Protein content of bleomycin-injured lung tissue from C57BL/6 mice (1 to 451 of 6325)

Adult male C57BL/6 mice received bleomycin into the airways (intratracheal, 2.5 U/kg) to model pulmonary fibrosis, together with an intraperitoneal vehicle injection. These animals are the untreated fibrosis reference in a study testing TH5487, a small-molecule inhibitor of the DNA repair enzyme 8-oxoguanine DNA glycosylase-1 (OGG1). Whole-lung tissue was homogenized and its proteins measured by data-independent acquisition mass spectrometry.

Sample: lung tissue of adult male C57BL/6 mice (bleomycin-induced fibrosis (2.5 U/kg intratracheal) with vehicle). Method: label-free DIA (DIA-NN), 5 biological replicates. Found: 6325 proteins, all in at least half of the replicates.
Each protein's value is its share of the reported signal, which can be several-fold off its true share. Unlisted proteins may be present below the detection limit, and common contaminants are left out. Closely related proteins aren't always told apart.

1. Hba – Hemoglobin subunit alpha; 48000 ppm
2. Alb – Albumin; 42000 ppm
3. Ahnak – AHNAK nucleoprotein; 32000 ppm
4. Scgb1a1 – Uteroglobin; 22000 ppm
5. Cbr2 – Carbonyl reductase [NADPH] 2; 12000 ppm
6. Gapdh – Glyceraldehyde-3-phosphate dehydrogenase; 9700 ppm
7. S100a6 – Protein S100-A6; 7900 ppm
8. Eef1a1 – Elongation factor 1-alpha 1; 7900 ppm
9. Hbb-bs – Beta-globin; 7900 ppm
10. Hbb-b1 – Hemoglobin subunit beta-1; 7500 ppm
11. Calm1/Calm2/Calm3 – Calmodulin-1; 7400 ppm
12. Tuba1b/Tuba3a/Tuba4a/… – Tubulin alpha-1B chain; 7200 ppm
13. Ager – Advanced glycosylation end product-specific receptor; 6800 ppm
14. Actb/Actg1 – Actin, cytoplasmic 1; 6600 ppm
15. Anxa5 – Annexin A5; 6400 ppm
16. Ywhaz – 14-3-3 protein zeta/delta; 6000 ppm
17. Prdx6 – Peroxiredoxin-6; 5600 ppm
18. Prdx1 – Peroxiredoxin-1; 5200 ppm
19. Tagln2 – Transgelin-2; 5200 ppm
20. Ppia – Peptidyl-prolyl cis-trans isomerase A; 4900 ppm
21. Pdia3 – Protein disulfide-isomerase A3; 4900 ppm
22. Sec14l3 – SEC14-like 3 (S. cerevisiae); 4700 ppm
23. Aldh2 – Aldehyde dehydrogenase, mitochondrial; 4200 ppm
24. Msn – Moesin; 4000 ppm
25. Hbb-b2 – Hemoglobin subunit beta-2; 3900 ppm
26. Prdx2 – Peroxiredoxin-2; 3800 ppm
27. Dpysl2 – Dihydropyrimidinase-related protein 2; 3800 ppm
28. Pfn1 – Profilin-1; 3700 ppm
29. Selenbp1/Selenbp2 – Methanethiol oxidase; 3700 ppm
30. Anxa2 – Annexin A2; 3600 ppm
31. Cavin1 – Caveolae-associated protein 1; 3500 ppm
32. Hspa8 – Heat shock cognate 71 kDa protein; 3300 ppm
33. Serpina3k – Serine protease inhibitor A3K; 3200 ppm
34. Pkm – Pyruvate kinase PKM; 3200 ppm
35. Arhgdia – Rho GDP-dissociation inhibitor 1; 3100 ppm
36. Anxa1 – Annexin A1; 3100 ppm
37. Cfl1 – Cofilin-1; 3000 ppm
38. Acta2/Actg2/Actc1/… – Actin, aortic smooth muscle; 3000 ppm
39. Atp5f1a – ATP synthase F(1) complex subunit alpha, mitochondrial; 3000 ppm
40. Tubb4b/Tubb5/Tubb2a/… – Tubulin beta-4B chain; 3000 ppm
41. Hpx – Hemopexin; 2900 ppm
42. Gstm1 – Glutathione S-transferase Mu 1; 2700 ppm
43. Aldh1a1 – Aldehyde dehydrogenase 1A1; 2700 ppm
44. Marcks – Myristoylated alanine-rich C-kinase substrate; 2500 ppm
45. Hsp90b1 – Endoplasmin; 2500 ppm
46. Inmt – Indolethylamine N-methyltransferase; 2400 ppm
47. Apoa1 – Apolipoprotein A-I; 2300 ppm
48. Tubb5 – Tubulin beta-5 chain; 2200 ppm
49. Mdh2 – Malate dehydrogenase, mitochondrial; 2100 ppm
50. Cyb5r3 – NADH-cytochrome b5 reductase 3; 2100 ppm
51. Ehd2 – EH domain-containing protein 2; 2100 ppm
52. Hsp90ab1 – Heat shock protein HSP 90-beta; 2100 ppm
53. Rplp2 – Large ribosomal subunit protein P2; 2100 ppm
54. Eno3 – Beta-enolase; 2000 ppm
55. Flna – Filamin-A; 2000 ppm
56. Fkbp1a – Peptidyl-prolyl cis-trans isomerase FKBP1A; 2000 ppm
57. Rps3 – Small ribosomal subunit protein uS3; 2000 ppm
58. Ywhaq – 14-3-3 protein theta; 1900 ppm
59. Tmsb4x – Thymosin beta-4; 1900 ppm
60. Tf – Serotransferrin; 1900 ppm
61. Coro1a – Coronin-1A; 1900 ppm
62. Pgam1 – Phosphoglycerate mutase 1; 1900 ppm
63. Lcp1 – Plastin-2; 1800 ppm
64. Hnrnpa3 – Heterogeneous nuclear ribonucleoprotein A3; 1800 ppm
65. Rac3/Rac1/Rac2 – Ras-related C3 botulinum toxin substrate 3; 1800 ppm
66. Csrp1 – Cysteine and glycine-rich protein 1; 1800 ppm
67. Anxa3 – Annexin A3; 1800 ppm
68. Atp5f1b – ATP synthase F(1) complex catalytic subunit beta, mitochondrial; 1700 ppm
69. Sftpb – Pulmonary surfactant-associated protein B; 1700 ppm
70. Fmo2 – Dimethylaniline monooxygenase [N-oxide-forming] 2; 1700 ppm
71. Ywhae – 14-3-3 protein epsilon; 1700 ppm
72. Vcp – Transitional endoplasmic reticulum ATPase; 1600 ppm
73. Ctsd – Cathepsin D; 1600 ppm
74. Alox8 – Polyunsaturated fatty acid lipoxygenase ALOX8; 1600 ppm
75. Hspa5 – Endoplasmic reticulum chaperone BiP; 1600 ppm
76. Pdia6 – Protein disulfide-isomerase A6; 1600 ppm
77. Ywhab – 14-3-3 protein beta/alpha; 1600 ppm
78. Calr – Calreticulin; 1600 ppm
79. Rps8 – Small ribosomal subunit protein eS8; 1600 ppm
80. Vcl – Vinculin; 1600 ppm
81. Chil3 – Chitinase-like protein 3; 1500 ppm
82. Ahsg – Alpha-2-HS-glycoprotein; 1500 ppm
83. Sqor – Sulfide:quinone oxidoreductase, mitochondrial; 1500 ppm
84. Rps7 – Small ribosomal subunit protein eS7; 1500 ppm
85. Txn – Thioredoxin; 1500 ppm
86. Rps13 – Small ribosomal subunit protein uS15; 1500 ppm
87. P4hb – Protein disulfide-isomerase; 1400 ppm
88. Capns1 – Calpain small subunit 1; 1400 ppm
89. Eef2 – Elongation factor 2; 1400 ppm
90. Vat1 – Synaptic vesicle membrane protein VAT-1 homolog; 1400 ppm
91. Ywhah – 14-3-3 protein eta; 1400 ppm
92. Nexn – Nexilin; 1400 ppm
93. Hnrnpa2b1 – Heterogeneous nuclear ribonucleoproteins A2/B1; 1400 ppm
94. Fasn – Fatty acid synthase; 1300 ppm
95. Birc6 – Dual E2 ubiquitin-conjugating enzyme/E3 ubiquitin-protein ligase BIRC6; 1300 ppm
96. Ldha – L-lactate dehydrogenase A chain; 1300 ppm
97. Tagln – Transgelin; 1300 ppm
98. Cavin2 – Caveolae-associated protein 2; 1300 ppm
99. Rps14 – Small ribosomal subunit protein uS11; 1300 ppm
100. Vim – Vimentin; 1300 ppm
101. Ywhag – 14-3-3 protein gamma; 1300 ppm
102. Tkt – Transketolase; 1200 ppm
103. Hnrnpk – Heterogeneous nuclear ribonucleoprotein K; 1200 ppm
104. Pzp – Pregnancy zone protein; 1200 ppm
105. Ubb/Ubc/Rps27a/… – Polyubiquitin-B; 1200 ppm
106. Pebp1 – Phosphatidylethanolamine-binding protein 1; 1200 ppm
107. Zyx – Zyxin; 1200 ppm
108. Rpl4 – Large ribosomal subunit protein uL4; 1200 ppm
109. Etfb – Electron transfer flavoprotein subunit beta; 1200 ppm
110. Prdx5 – Peroxiredoxin-5, mitochondrial; 1200 ppm
111. Rps28 – Small ribosomal subunit protein eS28; 1200 ppm
112. Arf3/Arf1/Arf2 – ADP-ribosylation factor 3; 1200 ppm
113. Cltc – Clathrin heavy chain 1; 1200 ppm
114. Rps18 – Small ribosomal subunit protein uS13; 1200 ppm
115. Rpl18 – Large ribosomal subunit protein eL18; 1200 ppm
116. Tpm4 – Tropomyosin alpha-4 chain; 1100 ppm
117. Ces1d – Carboxylesterase 1D; 1100 ppm
118. Pgd – 6-phosphogluconate dehydrogenase, decarboxylating; 1100 ppm
119. Sh3bgrl3 – SH3 domain-binding glutamic acid-rich-like protein 3; 1100 ppm
120. Actr3 – Actin-related protein 3; 1100 ppm
121. Fabp5 – Fatty acid-binding protein 5; 1100 ppm
122. Gpx1 – Glutathione peroxidase 1; 1100 ppm
123. Rps6ka4 – Ribosomal protein S6 kinase alpha-4; 1100 ppm
124. Ehd4 – EH domain-containing protein 4; 1100 ppm
125. Kng1 – Kininogen-1; 1100 ppm
126. Pgk1 – Phosphoglycerate kinase 1; 1100 ppm
127. Atp2a2 – Sarcoplasmic/endoplasmic reticulum calcium ATPase 2; 1100 ppm
128. Rps5 – Small ribosomal subunit protein uS7; 1100 ppm
129. S100a11 – Protein S100-A11; 1100 ppm
130. Ca1 – Carbonic anhydrase 1; 1000 ppm
131. Cndp2 – Cytosolic non-specific dipeptidase; 1000 ppm
132. Pgk2/Pgk1 – Phosphoglycerate kinase 2; 1000 ppm
133. Anxa6 – Annexin A6; 1000 ppm
134. S100a8 – Protein S100-A8; 1000 ppm
135. Cdc42 – Cell division control protein 42 homolog; 1000 ppm
136. Tpm3-rs7 – Tropomyosin 3, related sequence 7; 1000 ppm
137. Actn1 – Alpha-actinin-1; 1000 ppm
138. Gsto1 – Glutathione S-transferase omega-1; 1000 ppm
139. Nme2 – Nucleoside diphosphate kinase B; 1000 ppm
140. Myl6 – Myosin light polypeptide 6; 990 ppm
141. Arhgdib – Rho GDP-dissociation inhibitor 2; 990 ppm
142. Acaa2 – 3-ketoacyl-CoA thiolase, mitochondrial; 980 ppm
143. Slc25a5 – ADP/ATP translocase 2; 970 ppm
144. Park7 – Parkinson disease protein 7 homolog; 960 ppm
145. Rpn2 – Dolichyl-diphosphooligosaccharide--protein glycosyltransferase subunit 2; 950 ppm
146. Cp – Ceruloplasmin; 950 ppm
147. Capzb – F-actin-capping protein subunit beta; 950 ppm
148. Mgst1 – Microsomal glutathione S-transferase 1; 940 ppm
149. Dbi – Acyl-CoA-binding protein; 940 ppm
150. Map4 – Microtubule-associated protein 4; 940 ppm
151. Rps6 – Small ribosomal subunit protein eS6; 940 ppm
152. Hnrnpd – Heterogeneous nuclear ribonucleoprotein D0; 940 ppm
153. Aldoa – Fructose-bisphosphate aldolase A; 940 ppm
154. Clic5 – Chloride intracellular channel protein 5; 930 ppm
155. Myh9 – Myosin-9; 930 ppm
156. Mdh1 – Malate dehydrogenase, cytoplasmic; 920 ppm
157. Rap1a/Rap1b – Ras-related protein Rap-1A; 910 ppm
158. Rab1a – Ras-related protein Rab-1A; 910 ppm
159. Hopx – Homeodomain-only protein; 900 ppm
160. Wars1 – Tryptophan--tRNA ligase, cytoplasmic; 900 ppm
161. Taldo1 – Transaldolase; 890 ppm
162. Prph/Vim – Peripherin; 880 ppm
163. Ppp2r1a – Serine/threonine-protein phosphatase 2A 65 kDa regulatory subunit A alpha isoform; 880 ppm
164. Adh1 – Alcohol dehydrogenase 1; 880 ppm
165. Rpl7 – Large ribosomal subunit protein uL30; 880 ppm
166. Tln1 – Talin-1; 880 ppm
167. Actn4 – Alpha-actinin-4; 870 ppm
168. Hsp90aa1 – Heat shock protein HSP 90-alpha; 870 ppm
169. Cap1 – Adenylyl cyclase-associated protein 1; 860 ppm
170. Esd – S-formylglutathione hydrolase; 860 ppm
171. Iqgap1 – Ras GTPase-activating-like protein IQGAP1; 850 ppm
172. Slc4a1 – Band 3 anion transport protein; 850 ppm
173. Fhl1 – Four and a half LIM domains protein 1; 850 ppm
174. Pcbp1 – Poly(rC)-binding protein 1; 850 ppm
175. Ppp2cb/Ppp2ca – Serine/threonine-protein phosphatase 2A catalytic subunit beta isoform; 840 ppm
176. Aco2 – Aconitate hydratase, mitochondrial; 830 ppm
177. Dnttip2 – Deoxynucleotidyltransferase terminal-interacting protein 2; 830 ppm
178. Samhd1 – Deoxynucleoside triphosphate triphosphohydrolase SAMHD1; 830 ppm
179. Cav1 – Caveolin-1; 830 ppm
180. Prx – Periaxin; 830 ppm
181. Apoa4 – Apolipoprotein A-IV; 820 ppm
182. Hnrnpab – Heterogeneous nuclear ribonucleoprotein A/B; 810 ppm
183. Ube2l3 – Ubiquitin-conjugating enzyme E2 L3; 810 ppm
184. Gsn – Gelsolin; 810 ppm
185. Rpl13 – Large ribosomal subunit protein eL13; 810 ppm
186. Actn3/Actn4/Actn1/… – Alpha-actinin-3; 810 ppm
187. Ldhc/Ldha/Ldhb – L-lactate dehydrogenase C chain; 810 ppm
188. Eno1 – Alpha-enolase; 800 ppm
189. Myo1c – Unconventional myosin-Ic; 790 ppm
190. Ptms – Parathymosin; 790 ppm
191. Ybx1 – Y-box-binding protein 1; 790 ppm
192. Psap – Prosaposin; 780 ppm
193. Rpl11 – Large ribosomal subunit protein uL5; 780 ppm
194. Rpl27a – Large ribosomal subunit protein uL15; 770 ppm
195. Rps9 – Small ribosomal subunit protein uS4; 770 ppm
196. Sri – Sorcin; 770 ppm
197. Ly6a – Lymphocyte antigen 6A-2/6E-1; 760 ppm
198. Septin7 – Septin-7; 760 ppm
199. Prdx4 – Peroxiredoxin-4; 760 ppm
200. Icam1 – Intercellular adhesion molecule 1; 760 ppm
201. Akr1a1 – Aldo-keto reductase family 1 member A1; 760 ppm
202. Ppbp – Chemokine subfamily B Cys-X-Cys; 750 ppm
203. Rack1 – Small ribosomal subunit protein RACK1; 750 ppm
204. Ehd1 – EH domain-containing protein 1; 740 ppm
205. C3 – Complement C3; 730 ppm
206. Gpi – Glucose-6-phosphate isomerase; 730 ppm
207. Rnmt – mRNA cap guanine-N(7) methyltransferase; 730 ppm
208. Ptma – Prothymosin alpha; 720 ppm
209. Dstn – Destrin; 720 ppm
210. Rsph9 – Radial spoke head protein 9 homolog; 720 ppm
211. Tpi1 – Triosephosphate isomerase; 720 ppm
212. Rac1 – Ras-related C3 botulinum toxin substrate 1; 690 ppm
213. Pnp – Purine nucleoside phosphorylase; 690 ppm
214. Sh3bgrl – Adapter Sh3bgrl; 680 ppm
215. Rsu1 – Ras suppressor protein 1; 680 ppm
216. Hnrnpu – Heterogeneous nuclear ribonucleoprotein U; 680 ppm
217. Rpl5 – Large ribosomal subunit protein uL18; 670 ppm
218. Cox5b – Cytochrome c oxidase subunit 5B, mitochondrial; 670 ppm
219. Sftpa1 – Pulmonary surfactant-associated protein A; 660 ppm
220. Cyp2f2 – Cytochrome P450 2F2; 660 ppm
221. Gdi2 – Rab GDP dissociation inhibitor beta; 650 ppm
222. S100a10 – Protein S100-A10; 650 ppm
223. Pgls – 6-phosphogluconolactonase; 640 ppm
224. Serpina1d – Alpha-1-antitrypsin 1-4; 640 ppm
225. Hspe1 – 10 kDa heat shock protein, mitochondrial; 640 ppm
226. Tmem205 – Transmembrane protein 205; 640 ppm
227. Capza2 – F-actin-capping protein subunit alpha-2; 640 ppm
228. Gprc5a – Retinoic acid-induced protein 3; 630 ppm
229. Dchs1 – Protocadherin-16; 630 ppm
230. Ldhb – L-lactate dehydrogenase B chain; 630 ppm
231. Gnai2 – Guanine nucleotide-binding protein G(i) subunit alpha-2; 630 ppm
232. Ca2 – Carbonic anhydrase 2; 630 ppm
233. Fermt2 – Fermitin family homolog 2; 620 ppm
234. Rps17 – Small ribosomal subunit protein eS17; 620 ppm
235. Cs – Citrate synthase, mitochondrial; 620 ppm
236. Rplp0 – Large ribosomal subunit protein uL10; 610 ppm
237. Bpgm – Bisphosphoglycerate mutase; 610 ppm
238. Cotl1 – Coactosin-like protein; 610 ppm
239. Slain2 – SLAIN motif-containing protein 2; 610 ppm
240. Gnb2 – Guanine nucleotide-binding protein G(I)/G(S)/G(T) subunit beta-2; 610 ppm
241. Rpsa – Small ribosomal subunit protein uS2; 610 ppm
242. Cgnl1 – Cingulin-like protein 1; 610 ppm
243. Tpm3 – Tropomyosin alpha-3 chain; 600 ppm
244. Rnh1 – Ribonuclease inhibitor; 600 ppm
245. Coro7 – Coronin-7; 600 ppm
246. Fam227b – Protein FAM227B; 590 ppm
247. Gstp1/Gstp2 – Glutathione S-transferase P 1; 590 ppm
248. Hnrnpa1 – Heterogeneous nuclear ribonucleoprotein A1; 590 ppm
249. Capn2 – Calpain-2 catalytic subunit; 590 ppm
250. Fgg – Fibrinogen gamma chain; 590 ppm
251. Uba1 – Ubiquitin-like modifier-activating enzyme 1; 590 ppm
252. Ube2v1/Ube2v2 – Ubiquitin-conjugating enzyme E2 variant 1; 580 ppm
253. Cyp4b1 – Cytochrome P450 4B1; 580 ppm
254. Cyb5a – Cytochrome b5; 580 ppm
255. Ace – Angiotensin-converting enzyme; 570 ppm
256. Ctsb – Cathepsin B; 570 ppm
257. Ckb – Creatine kinase B-type; 570 ppm
258. Sptbn1 – Spectrin beta chain, non-erythrocytic 1; 570 ppm
259. Bcam – Basal cell adhesion molecule; 560 ppm
260. Rps15a – Small ribosomal subunit protein uS8; 560 ppm
261. Serpinb6 – Serpin B6; 560 ppm
262. Actr2 – Actin-related protein 2; 560 ppm
263. Ppib – Peptidyl-prolyl cis-trans isomerase B; 560 ppm
264. Dync1h1 – Cytoplasmic dynein 1 heavy chain 1; 550 ppm
265. Atp5f1d – ATP synthase F(1) complex subunit delta, mitochondrial; 550 ppm
266. Cald1 – Caldesmon 1; 550 ppm
267. Vapa – Vesicle-associated membrane protein-associated protein A; 550 ppm
268. Vdac2 – Non-selective voltage-gated ion channel VDAC2; 550 ppm
269. Sptan1 – Spectrin alpha chain, non-erythrocytic 1; 540 ppm
270. Txnl1 – Thioredoxin-like protein 1; 540 ppm
271. Ostf1 – Osteoclast-stimulating factor 1; 540 ppm
272. Lgals1 – Galectin-1; 540 ppm
273. Ngp – Neutrophilic granule protein; 540 ppm
274. Idh2 – Isocitrate dehydrogenase [NADP], mitochondrial; 540 ppm
275. Uqcrc1 – Cytochrome b-c1 complex subunit 1, mitochondrial; 530 ppm
276. Niban2 – Protein Niban 2; 530 ppm
277. Etfa – Electron transfer flavoprotein subunit alpha, mitochondrial; 530 ppm
278. Ncl – Nucleolin; 520 ppm
279. Dlst – Dihydrolipoyllysine-residue succinyltransferase component of 2-oxoglutarate dehydrogenase complex, mitochondrial; 520 ppm
280. Psme1 – Proteasome activator complex subunit 1; 520 ppm
281. Acadl – Long-chain specific acyl-CoA dehydrogenase, mitochondrial; 510 ppm
282. Hmgb1 – High mobility group protein B1; 510 ppm
283. Gc – Vitamin D-binding protein; 510 ppm
284. Arhgap1 – Rho GTPase-activating protein 1; 510 ppm
285. Mvp – Major vault protein; 510 ppm
286. Ppp1ca/Ppp1cb/Ppp1cc – Serine/threonine-protein phosphatase PP1-alpha catalytic subunit; 510 ppm
287. Dpep1 – Dipeptidase 1; 510 ppm
288. Nherf1 – Na(+)/H(+) exchange regulatory cofactor NHE-RF1; 500 ppm
289. Pdhb – Pyruvate dehydrogenase E1 component subunit beta, mitochondrial; 500 ppm
290. H1-4 – Histone H1.4; 500 ppm
291. Clic4 – Chloride intracellular channel protein 4; 500 ppm
292. Ptges3 – Prostaglandin E synthase 3; 490 ppm
293. Atp1a1 – Sodium/potassium-transporting ATPase subunit alpha-1; 490 ppm
294. Pafah1b2 – Platelet-activating factor acetylhydrolase IB subunit alpha2; 490 ppm
295. Mug1 – Murinoglobulin-1; 490 ppm
296. Mfap4 – Microfibril-associated glycoprotein 4; 490 ppm
297. Mcam – Cell surface glycoprotein MUC18; 490 ppm
298. Sod2 – Superoxide dismutase [Mn], mitochondrial; 490 ppm
299. Cox4i1 – Cytochrome c oxidase subunit 4 isoform 1, mitochondrial; 490 ppm
300. Pls3 – Plastin-3; 480 ppm
301. Pdha1 – Pyruvate dehydrogenase E1 component subunit alpha, somatic form, mitochondrial; 480 ppm
302. Sod1 – Superoxide dismutase [Cu-Zn]; 480 ppm
303. Rhoc/Rhoa – Rho-related GTP-binding protein RhoC; 480 ppm
304. Gdi1 – Rab GDP dissociation inhibitor alpha; 480 ppm
305. Ank1 – Ankyrin-1; 480 ppm
306. Dnpep – Aspartyl aminopeptidase; 480 ppm
307. Rpl10l/Rpl10 – Large ribosomal subunit protein uL16-like; 480 ppm
308. Ddx46 – Probable ATP-dependent RNA helicase DDX46; 480 ppm
309. Psmd13 – 26S proteasome non-ATPase regulatory subunit 13; 480 ppm
310. Ezr – Ezrin; 480 ppm
311. Hnrnpf – Heterogeneous nuclear ribonucleoprotein F; 470 ppm
312. Ap2m1 – AP-2 complex subunit mu; 470 ppm
313. Eef1d – Elongation factor 1-delta; 470 ppm
314. Rpl12 – Large ribosomal subunit protein uL11; 470 ppm
315. Cybb – NADPH oxidase 2; 470 ppm
316. Tubb2a/Tubb2b – Tubulin beta-2A chain; 470 ppm
317. Akap5 – A-kinase anchor protein 5; 470 ppm
318. Pea15 – Astrocytic phosphoprotein PEA-15; 460 ppm
319. Ube2n – Ubiquitin-conjugating enzyme E2 N; 460 ppm
320. Lmna – Prelamin-A/C; 460 ppm
321. Tmcc2 – Transmembrane and coiled-coil domains protein 2; 460 ppm
322. Cstb – Cystatin-B; 460 ppm
323. Por – NADPH--cytochrome P450 reductase; 460 ppm
324. Apoa2 – Apolipoprotein A-II; 460 ppm
325. Calu – Calumenin; 460 ppm
326. Cd36 – Platelet glycoprotein 4; 460 ppm
327. Psmc1 – 26S proteasome regulatory subunit 4; 460 ppm
328. Eif3c – Eukaryotic translation initiation factor 3 subunit C; 450 ppm
329. Gsta4 – Glutathione S-transferase A4; 450 ppm
330. Arpc2 – Actin-related protein 2/3 complex subunit 2; 450 ppm
331. Akr1b1 – Aldo-keto reductase family 1 member B1; 450 ppm
332. Rab7a – Ras-related protein Rab-7a; 450 ppm
333. Mapk3 – Mitogen-activated protein kinase 3; 450 ppm
334. Ewsr1 – RNA-binding protein EWS; 450 ppm
335. Cct3 – T-complex protein 1 subunit gamma; 450 ppm
336. Cycs – Cytochrome c, somatic; 450 ppm
337. Adh5 – Alcohol dehydrogenase class-3; 450 ppm
338. Ptbp1 – Polypyrimidine tract-binding protein 1; 450 ppm
339. Rbm3 – RNA-binding protein 3; 450 ppm
340. Gpx3 – Glutathione peroxidase 3; 450 ppm
341. Lasp1 – LIM and SH3 domain protein 1; 450 ppm
342. Lpp – Lipoma-preferred partner homolog; 440 ppm
343. Cct8 – T-complex protein 1 subunit theta; 440 ppm
344. Eci1 – Enoyl-CoA delta isomerase 1, mitochondrial; 440 ppm
345. Anxa4 – Annexin A4; 440 ppm
346. Cct2 – T-complex protein 1 subunit beta; 440 ppm
347. Arpc4 – Actin-related protein 2/3 complex subunit 4; 440 ppm
348. Esam – Endothelial cell-selective adhesion molecule; 440 ppm
349. Blvrb – Flavin reductase (NADPH); 430 ppm
350. Dlat – Dihydrolipoyllysine-residue acetyltransferase component of pyruvate dehydrogenase complex, mitochondrial; 430 ppm
351. Rab11b/Rab11a – Ras-related protein Rab-11B; 430 ppm
352. Fmo1 – Flavin-containing monooxygenase 1; 430 ppm
353. Rps2 – Small ribosomal subunit protein uS5; 430 ppm
354. Cnn2 – Calponin-2; 430 ppm
355. Scarb2 – Lysosome membrane protein 2; 420 ppm
356. Npm1 – Nucleophosmin; 420 ppm
357. Arpc1b – Actin-related protein 2/3 complex subunit 1B; 420 ppm
358. Ces1c – Carboxylesterase 1C; 420 ppm
359. Rpl3 – Large ribosomal subunit protein uL3; 420 ppm
360. Pdia4 – Protein disulfide-isomerase A4; 420 ppm
361. Tmt1a2 – Methyltransferase like 7A2; 420 ppm
362. Idh1 – Isocitrate dehydrogenase [NADP] cytoplasmic; 420 ppm
363. Nedd8 – Ubiquitin-like protein NEDD8; 420 ppm
364. Glud1 – Glutamate dehydrogenase 1, mitochondrial; 420 ppm
365. Nap1l1 – Nucleosome assembly protein 1-like 1; 420 ppm
366. Rpl6 – Large ribosomal subunit protein eL6; 420 ppm
367. Fga – Fibrinogen alpha chain; 420 ppm
368. Itgb1 – Integrin beta-1; 420 ppm
369. Acaa1b/Acaa1a – 3-ketoacyl-CoA thiolase B, peroxisomal; 420 ppm
370. Atp5mg – ATP synthase F(0) complex subunit g, mitochondrial; 420 ppm
371. Nt5c – 5'(3')-deoxyribonucleotidase, cytosolic type; 410 ppm
372. Wdr1 – WD repeat-containing protein 1; 410 ppm
373. Serpinc1 – Antithrombin-III; 410 ppm
374. Eef1g – Elongation factor 1-gamma; 410 ppm
375. Ctsc – Dipeptidyl peptidase 1; 410 ppm
376. Rab14 – Ras-related protein Rab-14; 410 ppm
377. Prdx3 – Thioredoxin-dependent peroxide reductase, mitochondrial; 410 ppm
378. Psma7 – Proteasome subunit alpha type-7; 400 ppm
379. Hdgf – Hepatoma-derived growth factor; 400 ppm
380. Psmc5 – 26S proteasome regulatory subunit 8; 400 ppm
381. Septin11 – Septin-11; 400 ppm
382. Hspd1 – 60 kDa heat shock protein, mitochondrial; 400 ppm
383. Syncrip – Heterogeneous nuclear ribonucleoprotein Q; 400 ppm
384. Anp32b – Acidic leucine-rich nuclear phosphoprotein 32 family member B; 400 ppm
385. Hnrnph1 – Heterogeneous nuclear ribonucleoprotein H; 400 ppm
386. Apoe – Apolipoprotein E; 400 ppm
387. Ahcy – Adenosylhomocysteinase; 400 ppm
388. Atp1b3 – Sodium/potassium-transporting ATPase subunit beta-3; 400 ppm
389. S100a9 – Protein S100-A9; 400 ppm
390. Eif5a – Eukaryotic translation initiation factor 5A-1; 390 ppm
391. Rhoa – Transforming protein RhoA; 390 ppm
392. Cttn – Src substrate cortactin; 390 ppm
393. Ctnna1 – Catenin alpha-1; 390 ppm
394. Clic1 – Chloride intracellular channel protein 1; 390 ppm
395. Tmt1a3 – Thiol methyltransferase 1A3; 390 ppm
396. Rps3a – Small ribosomal subunit protein eS1; 380 ppm
397. Rpl10a – Large ribosomal subunit protein uL1; 380 ppm
398. Sdha – Succinate dehydrogenase [ubiquinone] flavoprotein subunit, mitochondrial; 380 ppm
399. Ctsh – Pro-cathepsin H; 380 ppm
400. Cct4 – T-complex protein 1 subunit delta; 380 ppm
401. Tspan8 – Tetraspanin-8; 380 ppm
402. Psmd11 – 26S proteasome non-ATPase regulatory subunit 11; 380 ppm
403. Ddx39b – Spliceosome RNA helicase Ddx39b; 380 ppm
404. Hadhb – Trifunctional enzyme subunit beta, mitochondrial; 380 ppm
405. Canx – Calnexin; 370 ppm
406. Podxl – Podocalyxin; 370 ppm
407. Nfkb1 – Nuclear factor NF-kappa-B p105 subunit; 370 ppm
408. Capza1 – F-actin-capping protein subunit alpha-1; 370 ppm
409. Tst – Thiosulfate sulfurtransferase; 370 ppm
410. Cd9 – CD9 antigen; 370 ppm
411. Tgm2 – Protein-glutamine gamma-glutamyltransferase 2; 370 ppm
412. Mif – Macrophage migration inhibitory factor; 370 ppm
413. Arrb1 – Beta-arrestin-1; 370 ppm
414. Hrg – Histidine-rich glycoprotein; 370 ppm
415. Nars1 – Asparagine--tRNA ligase, cytoplasmic; 360 ppm
416. Retnla – Resistin-like alpha; 360 ppm
417. Myl12b/Myl9 – Myosin regulatory light chain 12B; 360 ppm
418. Sod3 – Extracellular superoxide dismutase [Cu-Zn]; 360 ppm
419. Hbq1b – Globin d1; 360 ppm
420. Hspa9 – Stress-70 protein, mitochondrial; 360 ppm
421. Tuba3a/Tuba1a/Tuba1c/… – Tubulin alpha-3 chain; 360 ppm
422. Prep – Prolyl endopeptidase; 360 ppm
423. Orm1 – Alpha-1-acid glycoprotein 1; 360 ppm
424. Oat – Ornithine aminotransferase, mitochondrial; 360 ppm
425. Tpd52l2 – Tumor protein D54; 360 ppm
426. Hsd11b1 – 11-beta-hydroxysteroid dehydrogenase 1; 360 ppm
427. F13a1 – Coagulation factor XIII A chain; 360 ppm
428. Psmc4 – 26S proteasome regulatory subunit 6B; 360 ppm
429. Anp32e – Acidic leucine-rich nuclear phosphoprotein 32 family member E; 360 ppm
430. Pdlim1 – PDZ and LIM domain protein 1; 360 ppm
431. Rpl22 – Large ribosomal subunit protein eL22; 360 ppm
432. Tfip11 – Tuftelin-interacting protein 11; 360 ppm
433. Mrtfb – Myocardin-related transcription factor B; 360 ppm
434. Atp6v1a – V-type proton ATPase catalytic subunit A; 360 ppm
435. Gng12 – Guanine nucleotide-binding protein G(I)/G(S)/G(O) subunit gamma-12; 350 ppm
436. Hadh – Hydroxyacyl-coenzyme A dehydrogenase, mitochondrial; 350 ppm
437. Hspb1 – Heat shock protein beta-1; 350 ppm
438. Gsta3 – Glutathione S-transferase A3; 350 ppm
439. Pa2g4 – Proliferation-associated protein 2G4; 350 ppm
440. Tuba4a – Tubulin alpha-4A chain; 350 ppm
441. Ptgis – Prostacyclin synthase; 350 ppm
442. Eef1b – Elongation factor 1-beta; 350 ppm
443. Echs1 – Enoyl-CoA hydratase, mitochondrial; 350 ppm
444. Tns1 – Tensin-1; 350 ppm
445. Mylk – Myosin light chain kinase, smooth muscle; 350 ppm
446. Stx12 – Syntaxin-12; 350 ppm
447. Gimap4 – GTPase IMAP family member 4; 350 ppm
448. Rab1b – Ras-related protein Rab-1B; 350 ppm
449. Pakap – PALM2-AKAP2 fusion protein; 350 ppm
450. S100a13 – Protein S100-A13; 350 ppm
451. Lta4h – Leukotriene A-4 hydrolase; 340 ppm

Hemoglobin chains and albumin sit at the very top, so the list reflects blood retained in this highly vascular organ as well as lung cells. Lung-specific proteins rank high: uteroglobin (Scgb1a1), secreted by airway club cells, the type I alveolar cell marker Ager, and carbonyl reductase 2 (Cbr2), a classic abundant mouse lung enzyme. The profibrotic marker Timp1 is detected but far down the ranking.